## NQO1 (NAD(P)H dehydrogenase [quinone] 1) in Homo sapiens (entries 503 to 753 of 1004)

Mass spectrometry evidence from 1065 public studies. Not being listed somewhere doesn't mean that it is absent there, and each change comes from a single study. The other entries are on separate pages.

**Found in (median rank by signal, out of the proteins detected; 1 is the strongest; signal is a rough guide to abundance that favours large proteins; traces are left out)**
- CD4+ CAR-T cells; rank 2000 of 5100 (1 study)
- DAOY cells; rank 2200 of 5900 (2 studies, 1300 to 3000)
- skin; rank 1700 of 3400 (3 studies, 1700 to 2000)
- embryonic stem cells; rank 2400 of 7200 (3 studies, 2300 to 3000)
- mature monocyte-derived dendritic cells (Homo sapiens with human herpesvirus 1); rank 1800 of 3800 (1 study)
- iPSC-derived macrophages; rank 2800 of 9100 (1 study)
- honeycomb cyst airway; rank 1700 of 3500 (1 study)
- T47D cells; rank 2000 of 4800 (2 studies, 1000 to 3100)
- bile duct; rank 1600 of 2800 (2 studies, 510 to 2600)
- pancreatic stroma; rank 1300 of 2000 (1 study)
- articular chondrocytes; rank 1900 of 4000 (2 studies, 180 to 3600)
- THP-1 cells (Homo sapiens with Semliki Forest virus); rank 2100 of 4900 (1 study)
- embryoid bodies; rank 2100 of 4700 (1 study)
- pancreatic tumor stroma; rank 1300 of 1900 (1 study)
- NCI-H1568 cells; rank 2600 of 7200 (1 study)
- diffuse intrinsic pontine glioma cells; rank 1700 of 3300 (1 study)
- SW1710 cells; rank 1500 of 2500 (1 study)
- brainstem organoids; rank 1700 of 3000 (1 study)
- perirhinal cortex; rank 2200 of 4900 (1 study)
- iPSC-derived midbrain progenitor cells; rank 2600 of 6700 (1 study)
- adrenal gland; rank 2500 of 6300 (3 studies, 530 to 5100)
- CHME3 cells; rank 1900 of 3800 (1 study)
- temporal cortex; rank 2200 of 4800 (2 studies, 2000 to 2400)
- iPSC-derived neurons; rank 2500 of 6300 (2 studies, 2000 to 3000)
- U937 cells; rank 2400 of 5800 (5 studies, 780 to 4200)
- MDA-MB-231 cells; rank 2500 of 5900 (7 studies, 210 to 5700)
- muscle-tendon tissue; rank 1800 of 3000 (1 study)
- dorsolateral prefrontal cortex; rank 1700 of 2800 (1 study)
- T2 cells; rank 2200 of 4700 (1 study)
- iPSC-derived microglia; rank 2300 of 4800 (2 studies, 1200 to 3400)
- CA1 region of hippocampus; rank 2400 of 5300 (1 study)
- monocyte-derived mature dendritic cells (Homo sapiens with Human alphaherpesvirus 2); rank 2100 of 3900 (1 study)
- KYSE-270 cells; rank 3000 of 8300 (1 study)
- SU-DIPGXIII cells; rank 1700 of 2600 (1 study)
- monocyte-derived mature dendritic cells (Homo sapiens with Human alphaherpesvirus 1); rank 2100 of 3900 (1 study)
- granulosa cells; rank 2400 of 5200 (2 studies, 1700 to 3100)
- tumor; rank 2600 of 6200 (1 study)
- HD-MB03 cells; rank 2200 of 4300 (2 studies, 980 to 3400)
- high-grade glioma; rank 2300 of 4600 (1 study)
- KGN cells; rank 2200 of 4100 (3 studies, 1700 to 2500)
- adrenal medulla; rank 1700 of 2400 (1 study)
- iPSC-derived midbrain dopaminergic neurons; rank 2800 of 6800 (2 studies, 2200 to 3400)
- neural progenitor cells; rank 2300 of 4600 (2 studies, 710 to 3900)
- mitral valve; rank 1900 of 3000 (1 study)
- MUTZ-3 cells; rank 2300 of 4200 (1 study)
- colon mucosa; rank 2200 of 3700 (4 studies, 2000 to 2700)
- entorhinal cortex; rank 2400 of 4800 (1 study)
- ES-2 cells; rank 2500 of 4800 (1 study)
- SD-1 cells; rank 2700 of 5700 (1 study)
- SCC-25 cells; rank 2000 of 3300 (1 study)
- iPSC-derived cardiomyocyte differentiation culture; rank 2400 of 4400 (1 study)
- 22Rv1 cells; rank 2800 of 5900 (4 studies, 820 to 3900)
- testis; rank 2800 of 5700 (1 study)
- OCI-AML3 cells; rank 2300 of 4100 (1 study)
- MV4-11 cells; rank 3000 of 6700 (5 studies, 1100 to 4400)
- neural stem cells; rank 3400 of 8400 (2 studies, 1900 to 4800)
- NB4 cells; rank 2600 of 4900 (2 studies, 2500 to 2700)
- paraganglioma; rank 2200 of 3500 (1 study)
- Kasumi-1 cells; rank 2400 of 4200 (1 study)
- glioblastoma tumor; rank 2100 of 3100 (1 study)
- skull; rank 2500 of 4200 (2 studies, 1400 to 3600)
- thyroid gland; rank 2400 of 4100 (2 studies, 2300 to 2600)
- iPSC-derived cardiac cells; rank 3200 of 6800 (1 study)
- TIG-3 cells; rank 3200 of 6700 (1 study)
- NT2-D1 cells; rank 2700 of 4800 (1 study)
- SK-N-BE(2) cells; rank 3200 of 6600 (2 studies, 2700 to 3600)
- sperm; rank 3200 of 6800 (2 studies, 2700 to 3800)
- skin-derived mast cells; rank 2500 of 4100 (1 study)
- Caco-2 cells; rank 3300 of 7100 (2 studies, 2700 to 4000)
- skeletal muscle; rank 2900 of 5100 (1 study)
- aortic valve; rank 2500 of 3800 (1 study)
- naive pluripotent stem cells; rank 2700 of 4300 (1 study)
- kidney tubulointerstitium; rank 3400 of 6800 (1 study)
- JJN-3 cells; rank 3800 of 8400 (1 study)
- cortical organoids; rank 3100 of 5400 (2 studies, 2100 to 4100)
- iPSC-derived cortical neurons; rank 3100 of 5500 (2 studies, 2600 to 3600)
- vertebra bone marrow; rank 3100 of 5400 (1 study)
- left ventricle; rank 3200 of 5800 (2 studies, 2700 to 3700)
- hippocampus; rank 2800 of 4200 (3 studies, 2100 to 3400)
- Ewing sarcoma xenograft tumors (Homo sapiens with Mus musculus); rank 3200 of 5600 (1 study)
- IMR-90 cells; rank 4000 of 8500 (1 study)
- intracellular in epithelial cells (Pseudomonas aeruginosa with Homo sapiens); rank 2800 of 4200 (1 study)
- SEM cells; rank 3900 of 8100 (1 study)
- SK-N-BE(2) cells (Homo sapiens with Human alphaherpesvirus 3); rank 3300 of 5600 (1 study)
- skin organoid epidermis; rank 3700 of 7100 (1 study)
- right atrium; rank 3200 of 5200 (2 studies, 3100 to 3300)
- heart left ventricle; rank 3700 of 6800 (2 studies)
- myocardium; rank 3500 of 6000 (1 study)
- PANC-1 cells; rank 3900 of 7600 (2 studies, 2200 to 5700)
- RPMI-8226 cells; rank 3600 of 6200 (2 studies, 2400 to 4800)
- ovarian carcinoma; rank 3100 of 4400 (1 study)
- left atrium; rank 3400 of 5300 (1 study)
- LM2 cells; rank 4100 of 7400 (1 study)
- CD8+ CAR-T cells; rank 3800 of 6400 (1 study)
- KBM-7 cells; rank 4200 of 7500 (1 study)
- iPSC-derived cardiomyocytes; rank 4500 of 8600 (2 studies, 3600 to 5400)
- iPSC-derived retinal pigment epithelium; rank 4200 of 7600 (1 study)
- OCI-AML2 cells; rank 3800 of 6100 (1 study)
- organotypic epidermis; rank 4200 of 6700 (1 study)
- SKM-1 cells; rank 4000 of 6000 (1 study)
- medulloblastoma; rank 4700 of 8200 (1 study)
- medulloblastoma tumor; rank 4800 of 8300 (1 study)
- Ewing sarcoma cells; rank 4600 of 7300 (1 study)
- UT-7 cells; rank 4100 of 5900 (1 study)
- MDA-MB-468 cells; rank 4400 of 6700 (1 study)
- iPSC-derived endothelial cells; rank 4400 of 6700 (1 study)
- D283 Med cells; rank 5900 of 9600 (1 study)

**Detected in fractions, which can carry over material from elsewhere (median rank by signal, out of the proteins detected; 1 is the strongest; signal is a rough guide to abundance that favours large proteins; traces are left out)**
- SiHa cells, cytoplasm; rank 9 of 2200 (1 study)
- A549 cells, culture medium; rank 59 of 2900 (2 studies, 19 to 99)
- MIHA cells, extracellular vesicles; rank 47 of 1800 (1 study)
- MIA PaCa-2 cells, soluble fraction; rank 52 of 2000 (1 study)
- intestinal organoids, culture medium; rank 12 of 92 (1 study)
- virions (Zaire ebolavirus with Homo sapiens); rank 91 of 3300 (1 study)
- fibroblasts, cytosol (Homo sapiens with Murine respirovirus); rank 130 of 5900 (1 study)
- fibroblasts, cytosol; rank 130 of 6100 (1 study)
- A549 cells, cytosol; rank 28 of 210 (1 study)
- lung cancer cell lines, culture medium; rank 140 of 4100 (1 study)
- brain microvascular endothelial cells, extracellular vesicles (Homo sapiens with Escherichia coli); rank 73 of 1200 (1 study)
- KM12L4a cells, culture medium; rank 110 of 2700 (1 study)
- T98G cells, culture medium; rank 46 of 450 (1 study)
- breast adipose tissue, extracellular vesicles; rank 110 of 2300 (1 study)
- BEAS-2B cells, cytoplasm; rank 140 of 3800 (1 study)
- A549 cells, cytosol (Homo sapiens with Influenza A virus); rank 37 of 240 (1 study)
- NCI-H358 cells in decellularized lung scaffold, extracellular matrix extract (Homo sapiens with Rattus norvegicus); rank 130 of 3000 (1 study)
- HT-29 cells, extracellular vesicles; rank 130 of 2300 (1 study)
- AGS cells, extracellular vesicles (Homo sapiens with Helicobacter pylori); rank 110 of 1600 (1 study)
- AC16 cells, extracellular vesicles; rank 130 of 2000 (1 study)
- HT-29 cells, culture medium; rank 150 of 2200 (1 study)
- H2228 cells, culture medium; rank 120 of 1300 (1 study)
- RL95-2 cells, extracellular vesicles; rank 150 of 1400 (1 study)
- HepG2 cells, culture medium; rank 130 of 1100 (1 study)
- hippocampus, RIPA buffer extract; rank 260 of 4200 (1 study)
- foreskin fibroblasts, cytoplasm; rank 310 of 5900 (1 study)
- COLO 205 cells, extracellular vesicles; rank 190 of 2100 (1 study)
- BxPC-3 cells, extracellular vesicles (Homo sapiens with Rattus norvegicus); rank 130 of 960 (1 study)
- gastric mucus, mucus; rank 140 of 970 (1 study)
- fibroblasts, mitochondria-enriched membranes; rank 250 of 3100 (1 study)
- J82 cells, extracellular matrix; rank 97 of 430 (1 study)
- LN-18 cells, culture medium; rank 110 of 510 (1 study)
- LNCaP cells, extracellular vesicles; rank 290 of 3800 (1 study)
- A549 cells, late endosomes (Homo sapiens with Influenza A virus); rank 400 of 7200 (1 study)
- spinal cord, synaptoneurosomes; rank 360 of 5500 (1 study)
- SK-OV-3 cells, extracellular vesicles; rank 170 of 1200 (1 study)
- A549 cells, early endosomes (Homo sapiens with Influenza A virus); rank 430 of 7400 (1 study)
- pancreatic stellate cells, culture medium; rank 230 of 2100 (1 study)
- IGR37 cells, insoluble secretome fraction; rank 100 of 420 (1 study)
- ARPE-19 cells, early endosomes; rank 260 of 2600 (1 study)
- SW480 cells, extracellular vesicles; rank 220 of 1600 (2 studies, 210 to 220)
- brain microvascular endothelial cells, culture medium; rank 220 of 1700 (1 study)
- H3255 cells, culture medium; rank 160 of 840 (1 study)
- HUVEC, extracellular vesicles (Homo sapiens with Zika virus); rank 140 of 660 (1 study)
- pancreatic cancer cell lines, cell surface; rank 330 of 3600 (1 study)
- trophectoderm stem cells, extracellular vesicles; rank 280 of 2300 (1 study)
- AGS cells, extracellular vesicles; rank 220 of 1400 (1 study)
- ARPE-19 cells, extracellular vesicles; rank 240 of 1700 (1 study)
- engineered vascular tissue, ECM-enriched extract (guanidine); rank 540 of 7800 (1 study)
- pancreatic cancer cell lines, culture medium; rank 400 of 4100 (1 study)
- pancreatic cancer stem cells, culture medium; rank 230 of 1400 (1 study)
- MCF-7 cells, extracellular vesicles; rank 320 of 2400 (2 studies, 260 to 380)
- COLO 205 cells, culture medium; rank 310 of 2200 (1 study)
- engineered vascular tissue, soluble extract; rank 620 of 8100 (1 study)
- trophectoderm stem cells, cell surface; rank 220 of 1000 (1 study)
- LoVo cells, extracellular vesicles; rank 310 of 2000 (1 study)
- colorectal cancer cell lines, culture medium; rank 470 of 4100 (1 study)
- T24 cells, extracellular matrix; rank 220 of 880 (1 study)
- BxPC-3 cells, extracellular vesicles; rank 450 of 3600 (2 studies, 99 to 800)
- glioma cells, extracellular vesicles; rank 240 of 980 (1 study)
- cancer-associated fibroblasts, culture medium; rank 480 of 4100 (1 study)
- pancreatic ductal adenocarcinoma cells, secretome; rank 420 of 3100 (1 study)
- ARPE-19 cells, late endosomes; rank 370 of 2400 (1 study)
- HUVEC, extracellular matrix deposit; rank 320 of 1700 (1 study)
- nasal epithelial cells, mucus; rank 500 of 4000 (1 study)
- ASC52telo cells, extracellular vesicles; rank 510 of 3700 (1 study)
- OE21 cells, culture medium; rank 300 of 1200 (1 study)
- BJ fibroblasts, protein aggregates; rank 330 of 1500 (1 study)
- brain microvascular endothelial cells, extracellular vesicles; rank 340 of 1500 (3 studies, 93 to 400)
- 16HBE14o- cells, microvesicles; rank 540 of 3800 (1 study)
- Huh7 cells, culture medium; rank 330 of 1400 (1 study)
- HCT116 cells, cytoplasm; rank 480 of 3000 (2 studies, 300 to 670)
- H1299 cells, nuclear inclusions; rank 540 of 3300 (1 study)
- bronchial epithelial cells, mucus; rank 600 of 4000 (1 study)
- LoVo cells, culture medium; rank 440 of 2100 (1 study)
- virions (Human betaherpesvirus 5 with Homo sapiens); rank 410 of 1800 (1 study)
- glioblastoma cells, culture medium; rank 470 of 2300 (2 studies, 320 to 620)
- myotubes, culture medium; rank 490 of 2500 (1 study)
- NCI-H358 tumoroids, extracellular matrix extract; rank 510 of 2500 (1 study)
- breast fibroblasts, extracellular vesicles; rank 340 of 1100 (1 study)
- bronchoalveolar lavage fluid, depleted of abundant proteins; rank 420 of 1700 (1 study)
- pancreatic cancer cells, culture medium; rank 380 of 1300 (1 study)
- fibroblasts, culture medium; rank 440 of 1700 (1 study)
- AsPC-1 cells, culture medium; rank 390 of 1300 (1 study)
- SW480 cells, culture medium; rank 650 of 3700 (2 studies, 450 to 860)
- Huh7 cells, cytoplasm; rank 820 of 5700 (1 study)
- PC-3 cells, extracellular vesicles; rank 660 of 3600 (1 study)
- MIA PaCa-2 cells, culture medium; rank 610 of 2600 (2 studies, 600 to 630)
- urine, extracellular vesicles; rank 510 of 1700 (1 study)
- stem cells from human exfoliated deciduous teeth, culture medium; rank 580 of 2100 (1 study)
- angular gyrus, sarkosyl-insoluble fraction; rank 800 of 4000 (1 study)
- iPSC-derived cardiac fibroblast matrix, decellularized extracellular matrix; rank 960 of 5700 (1 study)
- bone marrow mesenchymal stromal cells, culture medium; rank 560 of 1900 (1 study)
- LS1034 cells, culture medium; rank 970 of 5700 (1 study)
- HNSCC cell lines, culture medium; rank 710 of 3000 (1 study)
- dental pulp stem cells, culture medium; rank 640 of 2300 (1 study)
- DOK cells, migrasomes; rank 640 of 2300 (1 study)
- retina, lysis buffer extract; rank 910 of 4400 (1 study)
- 16HBE14o- cells, microvesicles (Homo sapiens with Mycobacteroides abscessus); rank 930 of 4500 (1 study)
- HUVEC, culture medium; rank 780 of 3100 (1 study)
- BEAS-2B cells, nucleus; rank 850 of 3600 (1 study)
- HCT116 cells, culture medium; rank 700 of 2400 (1 study)
- HCT116 cells, nucleus; rank 880 of 3500 (1 study)
- HCT116 cells, membranes; rank 930 of 3800 (1 study)
- RPE1 cells, chromatin; rank 1100 of 4600 (1 study)
- cerebral cortex, synaptoneurosomes; rank 1300 of 5400 (1 study)
- brain white matter, myelin; rank 1300 of 4600 (1 study)

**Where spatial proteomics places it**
- cytosol; U2OS cells, HFFF2 cells, HEK293 cells, SGBS adipocytes, SGBS preadipocytes
- cytoplasm; MRC-5 cells, fibroblasts, liver, HCT116 cells
- dense cytosol; MRC-5 cells, fibroblasts

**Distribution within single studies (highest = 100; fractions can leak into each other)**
- skin cancer cell lines 100, kidney cancer cell lines 88, large intestine cancer cell lines 83, urinary tract cancer cells 81, down to autonomic ganglia cancer cell lines 16
- HCC1937 cells 100, BT-549 cells 88, HCC70 cells 80, LCC2 cells 76, down to HCC1187 cells 33
- HCC38 cells 100, BT-20 cells 84, HCC1143 cells 64, MCF7 cells 56, down to T47D cells 22
- SUM185PE cells 100, HCC1937 cells 97, BT-549 cells 84, MDA-MB-453 cells 60, down to MDA-MB-468 cells 26
- liver sinusoidal endothelial cells 100, hepatic stellate cells 44
- foreskin fibroblasts 100, induced pluripotent stem cells 22, embryoid bodies 10
- HT-29 cells 100, RKO cells 21, induced pluripotent stem cells 10
- foreskin fibroblasts 100, embryonic stem cells 12, embryoid bodies 11
- foreskin fibroblasts 100, embryonic stem cells 20, embryoid bodies 19
- Caki-2 cells 100, A-498 cells 67, ECRF24 cells 16, ACHN cells 15, down to Caki-1 cells 8
- MDA-MB-415 cells 100, HCC1937 cells 24, BT-20 cells 18, MCF7 cells 4, down to T47D cells 1
- U-937 cells 100, MM1 cells 96, ML-2 cells 72, THP-1 cells 64, down to Kasumi-1 cells 4
- RPMI-7951 cells 100, SK-MEL-3 cells 75, G-361 cells 57, SK-MEL-1 cells 48, down to A375 cells 18
- CCRF-CEM cells 100, Kasumi-2 cells 87, KOPN-8 cells 71, BE-13 cells 70, down to A3 cells 8
- SU.86.86 cells 100, TT cells 53, KYSE-270 cells 14
- MIA PaCa-2 cells 100, AsPC-1 cells 67, Hs 766T cells 55, PL45 cells 28
- foreskin fibroblasts 100, 2102Ep cells 9
- MKN cells 100, NUGC cells 92, HFE cells 32
- fractions of trophectoderm stem cells: extracellular vesicles 100, whole 49
- white adipose tissue 100, adipocytes 84, stromal vascular fraction 14
- RPE1 cells 100, HCT116 cells 39, U2OS cells 35, HEK293T cells 3
- HuH-1 cells 100, HepG2 cells 42, PLC/PRF/5 cells 13, Huh7 cells 7, down to HuH-6 cells 1
- NCI-H2030 cells 100, A431 cells 23, NCI-H1975 cells 10
- AsPC-1 cells 100, SW1990 cells 86, Panc 10.05 cells 73, MIA PaCa-2 cells 38, down to PANC-1 cells 2
- A549 cells 100, HepG2 cells 67, GAMG cells 36, MCF7 cells 18, down to HEK293 cells 1
- HuH-1 cells 100, HepG2 cells 42, PLC/PRF/5 cells 13, PH5CH-LTm cells 10, down to Huh-6 cells 1
- NCI-H1437 cells culture medium 100, NCI-H23 cells culture medium 12, NCI-H1975 cells culture medium 2
- GIN28 cells membranes 100, astrocytes membranes 18
- pancreatic stellate cells 100, PANC-1 and stellate cell co-culture 11
- pancreatic stellate cells 100, PANC-1 and stellate cell co-culture 18
- CaOV3 cells 100, SK-OV-3 cells 81, IGROV1 cells 26, NIH:OVCAR-3 cells 18, down to JHOC-5 cells 2
- gastric tumor tissue 100, gastric tumor stroma 22, gastric tumor tissue immune cells 19
- fractions of neural stem cells: whole 100, cytosol 98, nucleus 47
- K562 cells 100, NOMO-1 cells 80, MOLM-16 cells 4